**Small molecules identified by spectral matching in Dictyotales brown algae collected worldwide**

The Dictyotales are an order of brown seaweeds that includes genera such as Dictyota, Padina and Lobophora, known for their rich terpenoid chemistry. Extracts of whole thalli from many species, sites and environments were analysed by liquid chromatography with tandem mass spectrometry. Compounds were named by matching their fragment spectra to reference libraries, so this short list covers only confidently matched molecules and misses most of the algae's specialised metabolites.

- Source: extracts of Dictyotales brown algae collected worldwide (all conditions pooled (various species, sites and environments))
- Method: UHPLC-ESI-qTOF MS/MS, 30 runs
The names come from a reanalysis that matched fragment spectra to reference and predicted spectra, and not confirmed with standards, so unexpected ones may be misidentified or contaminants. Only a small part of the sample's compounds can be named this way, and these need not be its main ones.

- Loliolide  seen in 22 of 30 runs
- Dihydroactinidiolide  seen in 11 of 30 runs
- Tryptophan  seen in 4 of 30 runs
- Choline  seen in 3 of 30 runs
- Phenethylamine  seen in 2 of 30 runs
- Phenylalanine  seen in 2 of 30 runs

Loliolide and dihydroactinidiolide are both breakdown products of carotenoids, which brown algae hold in abundance as the pigment fucoxanthin. Loliolide was the compound matched in the most runs. The remaining matches are common primary metabolites such as aromatic amino acids and choline.